Protein-methionine-sulfoxide reductase catalytic subunit MsrP (msrP) in Bordetella pertussis

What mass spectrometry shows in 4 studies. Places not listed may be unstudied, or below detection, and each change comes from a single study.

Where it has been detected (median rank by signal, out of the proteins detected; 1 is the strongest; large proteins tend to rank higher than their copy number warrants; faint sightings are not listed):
- cultured cells	rank 560 of 1500 (3 studies, 450 to 610)

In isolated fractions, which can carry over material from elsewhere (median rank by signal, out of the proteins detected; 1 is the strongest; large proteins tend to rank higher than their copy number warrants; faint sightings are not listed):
- cultured cells, culture medium	rank 160 of 710 (1 study)

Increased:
- Bordetella pertussis Tohama I cultured in Steiner-Scholte medium | hfq deletion vs wild type, both in iron-depleted medium | 3.5-fold (n=4)
- Bordetella pertussis Tohama I cultured in Steiner-Scholte medium | iron-depleted vs iron-replete medium, hfq mutant | 7.6-fold (n=4)
- Bordetella pertussis Tohama I bacterial cells grown in Stainer-Scholte medium | JN1 rplN 5'-UTR mutant vs wild type | 1.7-fold (n=3)